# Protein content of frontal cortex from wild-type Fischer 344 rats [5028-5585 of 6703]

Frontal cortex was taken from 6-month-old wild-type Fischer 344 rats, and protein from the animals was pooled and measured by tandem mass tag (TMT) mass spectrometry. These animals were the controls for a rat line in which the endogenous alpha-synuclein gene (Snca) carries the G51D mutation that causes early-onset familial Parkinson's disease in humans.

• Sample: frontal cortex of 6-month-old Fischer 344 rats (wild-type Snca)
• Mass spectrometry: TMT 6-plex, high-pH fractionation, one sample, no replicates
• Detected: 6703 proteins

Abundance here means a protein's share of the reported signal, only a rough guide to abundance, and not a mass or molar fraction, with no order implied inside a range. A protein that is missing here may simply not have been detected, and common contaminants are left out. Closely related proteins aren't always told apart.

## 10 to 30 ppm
• 2510039O18Rikl (RIKEN cDNA 2510039O18 gene like)
• Aamp (Angio-associated, migratory cell protein)
• Abca7 (ATP-binding cassette sub-family A member 7)
• Abcg3l2 (ATP-binding cassette, sub-family G (WHITE), member 3-like 2)
• Abcg4 (ATP-binding cassette subfamily G member 4)
• Abhd17a (Alpha/beta hydrolase domain-containing protein 17A)
• Abi2 (Abl-interactor 2)
• Acad11 (Acyl-CoA dehydrogenase family member 11)
• Acbd5 (Acyl-CoA-binding domain-containing protein 5)
• Acvr2a (Activin receptor type-2A)
• Adat2 (tRNA-specific adenosine deaminase 2)
• Afap1l2 (Actin filament-associated protein 1-like 2)
• Ahi1 (Jouberin)
• Ak6 (Adenylate kinase isoenzyme 6)
• Akr1c15 (Aldo-keto reductase family 1 member C15)
• Aldh3a1 (Aldehyde dehydrogenase, dimeric NADP-preferring)
• Alg3 (Dol-P-Man:Man(5)GlcNAc(2)-PP-Dol alpha-1,3-mannosyltransferase)
• Amd1 (S-adenosylmethionine decarboxylase proenzyme)
• Amdhd2 (N-acetylglucosamine-6-phosphate deacetylase)
• Angel2 (Angel homolog 2)
• Ankhd1
• Ankrd13a (Ankyrin repeat domain 13a)
• Ankrd34c (Ankyrin repeat domain 34C)
• Ano6 (Anoctamin)
• Aoc3 (Amine oxidase [copper-containing] 3)
• Ap1s2 (AP complex subunit sigma)
• Aplp1 (Amyloid beta precursor like protein 1)
• Aqp1 (Aquaporin-1)
• Arel1 (Apoptosis-resistant E3 ubiquitin protein ligase 1)
• Arhgap10 (Rho GTPase activating protein 10)
• Arhgap33 (Rho GTPase-activating protein 33)
• Arhgef10 (Rho guanine nucleotide exchange factor 10)
• Arhgef40 (Rho guanine nucleotide exchange factor 40)
• Arid1b (AT-rich interaction domain 1B)
• Arl10
• Arpin (Arpin)
• Asic1 (Acid-sensing ion channel 1)
• Asic2 (Acid-sensing ion channel 2)
• Atg14 (Beclin 1-associated autophagy-related key regulator)
• Atp6v1g1 (V-type proton ATPase subunit G)
• Aup1 (Lipid droplet-regulating VLDL assembly factor AUP1)
• Azi2 (5-azacytidine-induced protein 2)
• B3galnt1 (UDP-GalNAc:beta-1,3-N-acetylgalactosaminyltransferase 1)
• Bbs5
• Bbs7 (Bardet-Biedl syndrome 7 protein homolog)
• Bccip (BRCA2 and CDKN1A-interacting protein)
• Bcl7b
• Bnip3l (BNIP3L protein)
• Bola3 (BolA-like protein 3)
• Brd4 (Bromodomain containing 4)
• Brinp3 (BMP/retinoic acid-inducible neural-specific protein 3)
• Btaf1 (B-TFIID TATA-box binding protein associated factor 1)
• Btbd1 (BTB (POZ) domain containing 1)
• C13h2orf76 (Similar to chromosome 2 open reading frame 76)
• C19h1orf198 (Similar to human chromosome 1 open reading frame 198)
• C5h1orf50 (Similar to human chromosome 1 open reading frame 50)
• Cables2 (Cdk5 and Abl enzyme substrate 2)
• Cant1 (Soluble calcium-activated nucleotidase 1)
• Car7
• Ccdc50 (Coiled-coil domain-containing protein 50)
• Cdh12 (Cadherin-12)
• Cdh19 (Cadherin19)
• Cdipt (CDP-diacylglycerol--inositol 3-phosphatidyltransferase)
• Cdk11b (Cyclin-dependent kinase 11B)
• Cdk5rap1 (Mitochondrial tRNA methylthiotransferase CDK5RAP1)
• Celf3 (CUGBP Elav-like family member 3)
• Chchd2
• Chd2 (Chromodomain helicase DNA binding protein 2)
• Chmp1b (Chmp1b protein)
• Chmp2b (Charged multivesicular body protein 2B)
• Chmp7 (Charged multivesicular body protein 7)
• Cisd3 (CDGSH iron sulfur domain 3)
• Clpp (ATP-dependent Clp protease proteolytic subunit)
• Cnih2 (Protein cornichon homolog 2)
• Cnot9 (CCR4-NOT transcription complex subunit 9)
• Coa3 (Cytochrome c oxidase assembly factor 3)
• Cobl (Protein cordon-bleu)
• Cobll1 (Cordon-bleu WH2 repeat protein-like 1)
• Colec12 (Collectin-12)
• Commd6 (COMM domain-containing protein 6)
• Commd9 (COMM domain containing 9)
• Coq8a (Atypical kinase COQ8A, mitochondrial)
• Cox15 (Cox15 protein)
• Cox16 (Cytochrome c oxidase assembly protein COX16 homolog, mitochondrial)
• Cox20
• Cox7c (Cytochrome c oxidase subunit 7C, mitochondrial)
• Cpox (Oxygen-dependent coproporphyrinogen-III oxidase, mitochondrial)
• Cptp (Ceramide-1-phosphate transfer protein)
• Creld2 (Protein disulfide isomerase Creld2)
• Crppa (D-ribitol-5-phosphate cytidylyltransferase)
• Crtap (Cartilage associated protein)
• Cryab (Alpha-crystallin B chain)
• Csnk1d (Casein kinase I isoform delta)
• Ctbp2 (C-terminal-binding protein 2)
• Ctnnbl1 (Beta-catenin-like protein 1)
• Cttnbp2nl (CTTNBP2 N-terminal like)
• Cxcl12 (Stromal cell-derived factor 1)
• Cxhxorf38 (RGD1565685 protein)
• Cyb5r2 (NADH-cytochrome b5 reductase 2)
• Cyp2d4 (Cytochrome P450 2D4)
• Dab2 (Disabled homolog 2)
• Dcp1b (5'-(N(7)-methylguanosine 5'-triphospho)-[mRNA] hydrolase)
• Dcp2 (Decapping mRNA 2)
• Dcun1d4 (DCN1-like protein)
• Ddx18 (ATP-dependent RNA helicase)
• Decr2 (Nucleoside diphosphate kinase, mitochondrial)
• Dennd4a (DENN domain containing 4A)
• Dennd6a (DENN domain containing 6A)
• Dera (deoxyribose-phosphate aldolase)
• Dhrsx (Polyprenol dehydrogenase)
• Diablo (Diablo IAP-binding mitochondrial protein)
• Dipk1a (Divergent protein kinase domain 1A)
• Dis3 (Exosome complex exonuclease RRP44)
• Disp2 (Protein dispatched homolog 2)
• Dmac2 (Distal membrane-arm assembly complex protein 2)
• Dmap1 (DNA methyltransferase 1-associated protein 1)
• Dmgdh (Dimethylglycine dehydrogenase, mitochondrial)
• Dnmbp (Dynamin-binding protein)
• Dnph1 (5-hydroxymethyl-dUMP N-hydrolase)
• Dock2 (Dedicator of cytokinesis 2)
• Dock5 (Dedicator of cytokinesis 5)
• Dok4 (Docking protein 4)
• Dph2 (2-(3-amino-3-carboxypropyl)histidine synthase subunit 2)
• Dtymk (dTMP kinase)
• Dus2
• Dus3l (tRNA-dihydrouridine(47) synthase [NAD(P)(+)]-like)
• Dusp7 (Dual specificity protein phosphatase 7)
• Ece1 (Endothelin-converting enzyme 1)
• Ecel1 (Endothelin-converting enzyme-like 1)
• Eef2k (Eukaryotic elongation factor 2 kinase)
• Efnb3 (Ephrin-B3)
• Eif2s3 (Eukaryotic translation initiation factor 2 subunit 3, X-linked)
• Elmod2 (ELMO domain containing 2)
• Emsy (EMSY transcriptional repressor, BRCA2 interacting)
• Enpp4 (bis(5'-adenosyl)-triphosphatase)
• ENSRNOG00000064269 (Uncharacterized protein)
• Entpd5 (Ectonucleoside triphosphate diphosphohydrolase 5)
• Epb42
• Ephx4 (Epoxide hydrolase 4)
• Ercc4 (DNA repair endonuclease XPF)
• Ergic2 (Endoplasmic reticulum-Golgi intermediate compartment protein)
• Etnppl (Ethanolamine-phosphate phospho-lyase)
• Ext2 (Exostosin glycosyltransferase 2)
• Extl3
• F2 (Prothrombin)
• Fads1 (Acyl-CoA (8-3)-desaturase)
• Faim2 (Protein lifeguard 2)
• Fam117b (Family with sequence similarity 117, member B)
• Fam169a (Family with sequence similarity 169, member A)
• Fam172a
• Fam98b (Family with sequence similarity 98, member B)
• Far2 (Fatty acyl-CoA reductase)
• Farp2 (FERM, ARHGEF and pleckstrin domain-containing protein 2)
• Fbl (rRNA 2'-O-methyltransferase fibrillarin)
• Fbxl4 (F-box/LRR-repeat protein 4)
• Fbxo30 (F-box only protein 30)
• Fbxo38 (F-box protein 38)
• Fbxo4 (F-box only protein 4)
• Fbxw2 (F-box/WD repeat-containing protein 2)
• Fem1a (Protein fem-1 homolog A)
• Fkbp1b (Peptidyl-prolyl cis-trans isomerase FKBP1B)
• Fkbp7
• Frmd4b (FERM domain containing 4B)
• Frmd5 (FERM domain containing 5)
• Frmpd1 (FERM and PDZ domain containing 1)
• Fstl1 (Follistatin-related protein 1)
• Fuca2 (Plasma alpha-L-fucosidase)
• Fut8 (Alpha-(1,6)-fucosyltransferase)
• Fv1 (Friend virus susceptibility 1)
• Fxyd7 (FXYD domain-containing ion transport regulator 7)
• Fyco1 (FYVE and coiled-coil domain-containing protein 1)
• Fyttd1 (UAP56-interacting factor)
• Fzd2 (Frizzled-2)
• Gab2 (GRB2-associated-binding protein 2)
• Gadd45gip1 (Large ribosomal subunit protein mL64)
• Gar1 (H/ACA ribonucleoprotein complex subunit 1)
• Gas6 (Growth arrest-specific protein 6)
• Gdap2 (Ganglioside-induced differentiation-associated-protein 2)
• Gfpt1 (Glutamine--fructose-6-phosphate aminotransferase [isomerizing] 1)
• Ggcx (Vitamin K-dependent gamma-carboxylase)
• Gimap8 (GTPase IMAP family member 8)
• Gjb6 (Gap junction protein)
• Gjc2 (Gap junction gamma-2 protein)
• Glce (heparosan-N-sulfate-glucuronate 5-epimerase)
• Glyr1 (Cytokine-like nuclear factor N-PAC)
• Gng5 (Guanine nucleotide-binding protein G(I)/G(S)/G(O) subunit gamma-5)
• Gorasp1 (Golgi reassembly-stacking protein 1)
• Gpat3 (Glycerol-3-phosphate acyltransferase 3)
• Gpat4 (1-acylglycerol-3-phosphate O-acyltransferase 6 (Lysophosphatidic acid acyltransferase, zeta))
• Gpr155 (G protein-coupled receptor 155)
• Gpr162 (G protein-coupled receptor 162)
• Gprin3
• Gria4 (Glutamate receptor)
• Grin3a (Glutamate receptor ionotropic, NMDA 3A)
• Grm8 (Metabotropic glutamate receptor 8)
• Gstm2 (Glutathione S-transferase Mu 2)
• Gtf2e2 (Transcription initiation factor IIE subunit beta)
• Gusb (Beta-glucuronidase)
• Hax1 (HCLS1-associated protein X-1)
• Hdac1 (Histone deacetylase 1)
• Hdac4 (Histone deacetylase 4)
• Hdac8 (Histone deacetylase 8)
• Helb (DNA helicase B)
• Hk2 (Hexokinase-2)
• Hlcs (Holocarboxylase synthetase)
• Hltf (Helicase-like transcription factor)
• Hnmt (Histamine N-methyltransferase)
• Hook1 (Hook microtubule-tethering protein 1)
• Htatsf1 (17S U2 SnRNP complex component HTATSF1)
• Ift52 (Intraflagellar transport 52)
• Ift70b/Ift70a2 (Intraflagellar transport protein 70B)
• Inka2 (Inka box actin regulator 2)
• Inpp5d (Phosphatidylinositol 3,4,5-trisphosphate 5-phosphatase 1)
• Insyn2a (Inhibitory synaptic factor 2A)
• integrin alpha v subunit (Integrin alpha v subunit)
• Ints14 (Integrator complex subunit 14)
• Ints2 (BRCA1 interacting helicase 1)
• Irf2bp1 (Interferon regulatory factor 2 binding protein 1)
• Irf2bpl (Probable E3 ubiquitin-protein ligase IRF2BPL)
• Itpk1 (Inositol-tetrakisphosphate 1-kinase)
• Ivns1abp (Influenza virus NS1A binding protein)
• Jph1 (Junctophilin)
• Kcnc2 (Voltage-gated potassium channel KCNC2)
• Kcnj11 (ATP-sensitive inward rectifier potassium channel 11)
• Kcnj3 (G protein-activated inward rectifier potassium channel 1)
• Kcnj6 (G protein-activated inward rectifier potassium channel 2)
• Kctd6 (Potassium channel tetramerization domain containing 6)
• Kiaa1671 (KIAA1671 homolog)
• Kif3c (Kinesin-like protein KIF3C)
• Kifc3 (Kinesin-like protein)
• Klhdc9 (Kelch domain-containing protein 9)
• Klhl17 (Kelch-like protein 17)
• Klhl29 (Kelch-like family member 29)
• Kng1 (Kininogen-1)
• Kpna4 (Importin subunit alpha)
• Kptn (Kaptin (Actin binding protein) (Predicted), isoform CRA_a)
• Ksr1 (non-specific serine/threonine protein kinase)
• Lig4 (DNA ligase)
• Lmcd1 (LIM and cysteine-rich domains protein 1)
• Lmf1 (Lipase maturation factor)
• Lmf2 (Lipase maturation factor 2)
• Lmln (Leishmanolysin-like peptidase)
• LOC100360884 (Protein kish)
• LOC682489
• Lrrc75a
• Lrrfip1 (Leucine-rich repeat flightless-interacting protein 1)
• Lrrk2 (non-specific serine/threonine protein kinase)
• Lrrtm2 (Leucine-rich repeat transmembrane neuronal protein 2)
• Luc7l
• Lyrm1 (LYR motif-containing protein 1)
• Macir (Macrophage immunometabolism regulator)
• Man1a1 (alpha-1,2-Mannosidase)
• Map4k2 (Mitogen-activated protein kinase kinase kinase kinase)
• Map7 (Microtubule-associated protein 7)
• Mblac1 (Metallo-beta-lactamase domain-containing protein 1)
• Mdn1 (Midasin)
• Med15 (Mediator of RNA polymerase II transcription subunit 15)
• Med23 (Mediator of RNA polymerase II transcription subunit 23)
• Med24 (Mediator of RNA polymerase II transcription subunit 24)
• Megf8 (Multiple epidermal growth factor-like domains protein 8)
• MELODY (MKL1-elongated derivative of yield protein)
• Meltf (Melanotransferrin)
• Mepce (RNA methyltransferase)
• Metap1 (Methionine aminopeptidase 1)
• Mgat5 (Alpha-1,6-mannosylglycoprotein 6-beta-N-acetylglucosaminyltransferase A)
• Mkln1 (Muskelin)
• Mllt11 (Protein AF1q)
• Mon1b
• Mre11 (Double-strand break repair protein MRE11)
• Mrpl27 (Mitochondrial ribosomal protein L27)
• Mrpl50
• Mrps10 (Small ribosomal subunit protein uS10m)
• Mrps11 (Mitochondrial ribosomal protein S11)
• Mrps18b (Small ribosomal subunit protein mS40)
• Mrps2 (Mitochondrial ribosomal protein S2)
• Mrps21 (Mitochondrial ribosomal protein S21)
• Mrps24 (Mitochondrial ribosomal protein S24)
• Mrps25 (Small ribosomal subunit protein mS25)
• Mtpap (Mitochondrial poly(A) polymerase)
• Mtrex (Exosome RNA helicase MTR4)
• Mtrf1 (Mitochondrial translation release factor 1)
• Mvb12b (Multivesicular body subunit 12B)
• Myo5b (Unconventional myosin-Vb)
• Myof (Myoferlin)
• Naa20 (N-alpha-acetyltransferase 20)
• Nat14
• Nat2 (Arylamine N-acetyltransferase 2)
• Ndor1 (NADPH-dependent diflavin oxidoreductase 1)
• Ndst1 (Bifunctional heparan sulfate N-deacetylase/N-sulfotransferase 1)
• Ndufaf6 (NADH dehydrogenase (ubiquinone) complex I, assembly factor 6)
• Ndufb1 (NADH dehydrogenase [ubiquinone] 1 beta subcomplex subunit 1)
• Nek1 (non-specific serine/threonine protein kinase)
• Nfat5 (Nuclear factor of activated T-cells 5)
• Nhp2
• Nol7 (Nucleolar protein 7)
• Nop58 (Nucleolar protein 58)
• Nosip (Nitric oxide synthase-interacting protein)
• Npr1 (Atrial natriuretic peptide receptor 1)
• Nr3c1 (Glucocorticoid receptor)
• Nudt12 (NAD-capped RNA hydrolase NUDT12)
• Nudt8
• Nxf1 (Nuclear RNA export factor 1)
• Ogfr (Opioid growth factor receptor)
• Osbpl5 (Oxysterol-binding protein)
• Oxa1l (OXA1L, mitochondrial inner membrane protein)
• P0CD96 (Overexpressed in colon carcinoma 1 protein homolog)
• P20767 (Ig lambda-2 chain C region)
• P4htm (Transmembrane prolyl 4-hydroxylase)
• Palm3 (Paralemmin 3)
• Pamr1 (Inactive serine protease PAMR1)
• Pard3 (Partitioning defective 3 homolog)
• Parp14 (Poly [ADP-ribose] polymerase)
• Parp3
• Paxbp1 (PAX3 and PAX7 binding protein 1)
• Pbld (Phenazine biosynthesis-like domain-containing protein)
• Pcbd1 (Pterin-4-alpha-carbinolamine dehydratase)
• Pcbp3 (Poly(RC) binding protein 3)
• Pcdhb9
• Pcdhga12 (Protocadherin gamma a12)
• Pcsk1n (ProSAAS)
• Pdgfra (Platelet-derived growth factor receptor alpha)
• Pdp2 ([Pyruvate dehydrogenase [acetyl-transferring]]-phosphatase 2, mitochondrial)
• Peds1 (Tmem189 protein)
• Pex6 (Peroxisomal ATPase PEX6)
• Pgbd5 (PiggyBac transposable element derived 5)
• Phax (Phosphorylated adapter RNA export protein)
• Phip (Pleckstrin homology domain interacting protein)
• Pibf1 (Progesterone immunomodulatory binding factor 1)
• Pigg (Phosphatidylinositol glycan anchor biosynthesis, class G)
• Pigk
• Pja2 (E3 ubiquitin-protein ligase Praja-2)
• Plch1 (Phosphoinositide phospholipase C)
• Pld2 (Phospholipase)
• Plekha7 (Pleckstrin homology domain containing A7)
• Plekhd1 (Pleckstrin homology domain-containing family D member 1)
• Plekhg1 (Pleckstrin homology and RhoGEF domain containing G1)
• Plod1 (Procollagen-lysine,2-oxoglutarate 5-dioxygenase 1)
• Plpp1 (Phospholipid phosphatase 1)
• Pnkd (PNKD metallo-beta-lactamase domain containing)
• Pogz (Pogo transposable element with ZNF domain)
• Polb (DNA polymerase beta)
• Polr1c
• Polr2i (DNA-directed RNA polymerase subunit)
• Pomk (Protein O-mannose kinase)
• Ppip5k2 (Inositol hexakisphosphate and diphosphoinositol-pentakisphosphate kinase)
• Ppp1r10 (Serine/threonine-protein phosphatase 1 regulatory subunit 10)
• Ppp1r14a (Protein phosphatase 1 regulatory subunit 14A)
• Ppp1r1b (Protein phosphatase 1 regulatory subunit 1B)
• Ppp2cb (Serine/threonine-protein phosphatase 2A catalytic subunit beta isoform)
• Ppp2r2b (Serine/threonine-protein phosphatase 2A 55 kDa regulatory subunit B beta isoform)
• Ppp3cc (Serine/threonine-protein phosphatase)
• Ppp4r4 (Protein phosphatase 4, regulatory subunit 4)
• Prkci (Protein kinase C iota type)
• Prkd1 (Serine/threonine-protein kinase D1)
• Prpf4 (U4/U6 small nuclear ribonucleoprotein Prp4)
• Prps2 (Ribose-phosphate pyrophosphokinase 2)
• Prrc1 (Protein PRRC1)
• Prrt1 (Proline-rich transmembrane protein 1)
• Prrt2 (Proline-rich transmembrane protein 2)
• Prune2 (Protein prune homolog 2)
• Ptcd2 (Pentatricopeptide repeat-containing protein 2, mitochondrial)
• Ptpn2 (Tyrosine-protein phosphatase non-receptor type 2)
• Ptpn5 (Tyrosine-protein phosphatase non-receptor type 5)
• Pusl1 (tRNA pseudouridine synthase)
• Pxn (Paxillin)
• Q6AXM9 (RNA ligase 1)
• Q6P6G2 (Bombesin receptor-activated protein C6orf89 homolog)
• Rab11fip4 (Rab11 family-interacting protein 4)
• Rab22a (RAB22A, member RAS oncogene family)
• Rab30 (RAB30, member RAS onco family)
• Rab7b (Ras-related protein Rab-7b)
• Rab8b (Ras-related protein Rab-8B)
• Rabep2 (Rab GTPase-binding effector protein 2)
• Rabggtb (Geranylgeranyl transferase type-2 subunit beta)
• Rabif (Guanine nucleotide exchange factor MSS4)
• Ralb (Ras-related protein Ral-B)
• Ralgapa2 (Ral GTPase-activating protein subunit alpha-2)
• Ralgps1 (Ras-specific guanine nucleotide-releasing factor RalGPS1)
• Rap2a (RCG36947)
• Rasgef1a (RasGEF domain family, member 1A)
• Rasgrp1 (RAS guanyl-releasing protein 1)
• Rbm10/Rbm5 (RNA-binding protein 10)
• Rbm12b (RNA binding motif protein 12B)
• Rbm15b (Putative RNA-binding protein 15B)
• Rbm3 (RNA-binding protein 3)
• Rbm45 (RNA-binding protein 45)
• Rbp4 (Retinol-binding protein 4)
• RGD1311783
• Rgs8 (Regulator of G-protein signaling 8)
• Rgs9 (Regulator of G-protein signaling 9)
• Rig1 (RNA helicase)
• Rnf34 (E3 ubiquitin-protein ligase RNF34)
• Romo1 (Reactive oxygen species modulator 1)
• Rpap1 (RNA polymerase II-associated protein 1)
• Rpgrip1l (Rpgrip1-like)
• Rprd1b (Regulation of nuclear pre-mRNA domain-containing protein)
• Rps15 (Small ribosomal subunit protein uS19)
• Rsl1d1 (Ribosomal L1 domain-containing protein 1)
• Rspry1 (Ring finger and SPRY domain containing 1)
• RT1-A1b (A1b)
• Rtn4rl1 (Reticulon-4 receptor-like 1)
• Rtn4rl2 (Reticulon-4 receptor-like 2)
• Rundc3b (RUN domain-containing protein 3B)
• Rusc2 (AP-4 complex accessory subunit RUSC2)
• S100a1 (Protein S100-A1)
• Sanbr (SANT and BTB domain regulator of class switch recombination)
• Saraf (Store-operated calcium entry-associated regulatory factor)
• Sc5d (Lathosterol oxidase)
• Scaper (S-phase cyclin A-associated protein in the ER)
• Scgn (Secretagogin)
• Scn3b (Sodium channel regulatory subunit beta-3)
• Scn4b (Sodium channel regulatory subunit beta-4)
• Scpep1 (Retinoid-inducible serine carboxypeptidase)
• Sdf2 (Stromal cell derived factor 2)
• Sdhaf2 (Succinate dehydrogenase assembly factor 2, mitochondrial)
• Sec23b (Protein transport protein SEC23)
• Selenow (Selenoprotein W)
• Sema4b (Semaphorin 4B)
• Serpina3m (Serine protease inhibitor A3M)
• Serping1 (Plasma protease C1 inhibitor)
• Serpini1 (Neuroserpin)
• Sfr1 (Swi5-dependent recombination DNA repair protein 1 homolog)
• Sgcd (Sarcoglycan, delta)
• Sgf29 (SAGA-associated factor 29)
• Sh3bp4 (SH3 domain-binding protein 4)
• Shb (SH2 domain containing adaptor protein B)
• Shf (Src homology 2 domain containing F)
• Slc16a7 (Monocarboxylate transporter 2)
• Slc1a1 (Excitatory amino acid transporter 3)
• Slc25a26 (Mitochondrial S-adenosylmethionine carrier protein)
• Slc25a33 (Solute carrier family 25 member 33)
• Slc25a53 (Mcart1l protein)
• Slc2a13 (Proton myo-inositol cotransporter)
• Slc35f3 (Solute carrier family 35, member F3)
• Slc44a4 (Choline transporter-like protein 4)
• Slc5a3 (Sodium/myo-inositol cotransporter)
• Slc6a15 (Sodium-dependent neutral amino acid transporter B(0)AT2)
• Slc6a4 (Sodium-dependent serotonin transporter)
• Slc6a6 (Sodium- and chloride-dependent taurine transporter)
• Slc7a14 (Solute carrier family 7, member 14)
• Slc7a5 (Large neutral amino acids transporter small subunit 1)
• Slirp (SRA stem-loop-interacting RNA-binding protein, mitochondrial)
• Slit2 (Slit homolog 2 protein)
• Smg9 (Nonsense-mediated mRNA decay factor SMG9)
• Snap23 (Synaptosomal-associated protein 23)
• Snx15 (Sorting nexin-15)
• Spata2 (Spermatogenesis-associated protein 2)
• Sptlc2 (Serine palmitoyltransferase 2)
• Sra1 (Steroid receptor RNA activator 1)
• Srp9 (Signal recognition particle 9 kDa protein)
• Srrm2 (Serine/arginine repetitive matrix 2)
• Ssh2 (protein-serine/threonine phosphatase)
• Ssr1 (Translocon-associated protein subunit alpha)
• Sst (Somatostatin)
• St7l (Suppressor of tumorigenicity 7 protein-like)
• Stambpl1 (AMSH-like protease)
• Stard4 (StAR-related lipid transfer protein 4)
• Stard7 (Phosphatidylcholine transfer protein)
• Stat6 (Signal transducer and activator of transcription)
• Stom (Stomatin)
• Strada (STE20-related kinase adapter protein alpha)
• Strip2 (Striatin interacting protein 2)
• Stx18 (Syntaxin-18)
• Sult1a1 (Sulfotransferase 1A1)
• Sult1d1/Sult2b1 (Sulfotransferase 1 family member D1)
• Susd5 (Sushi domain containing 5)
• Szt2 (SZT2 subunit of KICSTOR complex)
• Tab1 (TGF-beta-activated kinase 1 and MAP3K7-binding protein 1)
• Tamalin (General receptor for phosphoinositides 1-associated scaffold protein)
• Tanc1 (Protein TANC1)
• Tapbp (TAP binding protein)
• Tbc1d1 (TBC1 domain family member 1)
• Tbc1d5 (TBC1 domain family member 5)
• Tbc1d8 (TBC1 domain family, member 8)
• Tcaf1 (TRPM8 channel-associated factor 1)
• Tefm (Transcription elongation factor, mitochondrial)
• Terf2ip (Telomeric repeat-binding factor 2-interacting protein 1)
• Thnsl2 (Threonine synthase-like 2)
• Thumpd3
• Tigar (RCG30218, isoform CRA_b)
• Timm17b (Translocase of inner mitochondrial membrane 17b)
• Timp2 (Metalloproteinase inhibitor 2)
• Tlcd4 (TLC domain containing 4)
• Tlnrd1 (Talin rod domain-containing protein 1)
• Tmcc3 (Transmembrane and coiled-coil domain family 3)
• Tmem119
• Tmem121b (Transmembrane protein 121B)
• Tmem126a (Transmembrane protein 126A)
• Tmem126b (Complex I assembly factor TMEM126B, mitochondrial)
• Tmem132d (Transmembrane protein 132D)
• Tmem151a (Transmembrane protein 151A)
• Tmem185b
• Tmem223 (Transmembrane protein 223)
• Tmem38a (Trimeric intracellular cation channel type A)
• Tmem67 (Meckelin)
• Tnfaip8l3 (TNF alpha induced protein 8 like 3)
• Tnk2 (Activated CDC42 kinase 1)
• Tnrc6b (Trinucleotide repeat containing adaptor 6B)
• Tns3 (Tensin3)
• Tom1l1 (TOM1-like protein 1)
• Tor1a (Torsin-1A)
• Tor1b
• Tox4/Tox2/Tox3 (TOX high mobility group box family member 4)
• Tpd52l1 (Tumor protein D52-like 1)
• Tra2a (Transformer-2 protein homolog alpha)
• Trappc2b (Trafficking protein particle complex subunit 2B)
• Trim25 (E3 ubiquitin/ISG15 ligase TRIM25)
• Tsen34 (tRNA-splicing endonuclease subunit Sen34)
• Tspan2 (Tetraspanin-2)
• Tspan6 (Tetraspanin)
• Ttc27 (Tetratricopeptide repeat protein 27)
• Ttc3 (E3 ubiquitin-protein ligase TTC3)
• Ttc39c (Tetratricopeptide repeat protein 39C)
• Ttc9c (Tetratricopeptide repeat protein 9C)
• Tusc3 (Tumor suppressor candidate 3)
• Ubac2 (Ubiquitin-associated domain-containing protein 2)
• Ubap1 (Ubiquitin-associated protein 1)
• Ube2a (Ubiquitin-conjugating enzyme E2A)
• Ube2f (NEDD8-conjugating enzyme UBE2F)
• Ube2g1 (Ubiquitin-conjugating enzyme E2 G1)
• Ubl4a (Ubiquitin-like protein 4A)
• Ubl5 (Ubiquitin-like protein 5)
• Ubqln1 (Ubiquilin-1)
• Uck1 (Uridine-cytidine kinase)
• Uevld (UEV and lactate/malate dehyrogenase domains)
• Unc119b (Malectin)
• Unc13b (Protein unc-13 homolog B)
• Unc13c (Protein unc-13 homolog C)
• Unc79 (Unc-79 homolog, NALCN channel complex subunit)
• Usp12 (Ubiquitin carboxyl-terminal hydrolase 12)
• Usp43 (ubiquitinyl hydrolase 1)
• Utp14a (UTP14, U3 small nucleolar ribonucleoprotein, homolog A (Yeast))
• Vps26c (Vacuolar protein sorting-associated protein 26C)
• Vps9d1 (RGD1565149 protein)
• Washc1 (WASH complex subunit 1)
• Wdr12 (Ribosome biogenesis protein WDR12)
• Wdr43 (WD repeat-containing protein 43)
• Wnk3 (Serine/threonine-protein kinase WNK3)
• Wnk4 (Serine/threonine-protein kinase WNK4)
• Xab2 (Pre-mRNA-splicing factor SYF1)
• Xpnpep3 (Xaa-Pro aminopeptidase 3)
• Xpo6 (Exportin-6)
• Xpr1 (Solute carrier family 53 member 1)
• Xrn2 (5'-3' exoribonuclease)
• Xxylt1 (Xyloside xylosyltransferase 1)
• Ydjc (Carbohydrate deacetylase)
• Yipf3 (Protein YIPF3)
• Yy2 (Transcription factor YY2)
• Zbtb20 (Zinc finger and BTB domain containing 20)
• Zc3h12b (Zinc finger CCCH-type containing 12B)
• Zc3h4 (Zinc finger CCCH-type containing 4)
• Zfp273l-ps1 (Zinc finger protein 273 like, pseudogene 1)
• Zfp706 (Zfp706 protein)
• Zfpl1 (Zinc finger protein-like 1)
• Zfyve19 (Abscission/NoCut checkpoint regulator)
• Zmat2
• Znf622 (Cytoplasmic 60S subunit biogenesis factor ZNF622)
• Zng1 (Zinc-regulated GTPase metalloprotein activator 1)